Title: RAF1 – Rubisco accumulation factor 1, chloroplastic, Oryza sativa [Q7XDY9]

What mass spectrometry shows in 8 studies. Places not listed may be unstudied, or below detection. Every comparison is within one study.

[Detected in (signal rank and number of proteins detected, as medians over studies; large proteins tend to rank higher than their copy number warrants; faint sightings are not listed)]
leaf	#260 of 4500 (6 studies, 94 to 2900)
leaf (Oryza sativa with Magnaporthe oryzae)	#190 of 2300 (1 study)
shoot	#1100 of 4300 (1 study)
shoot (Oryza sativa with Rhizoctonia solani)	#1200 of 4300 (1 study)
seedling	#1500 of 4200 (1 study)

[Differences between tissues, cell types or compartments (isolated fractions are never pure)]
seed vs leaf, in Oryza sativa: 2.9-fold lower (n=3)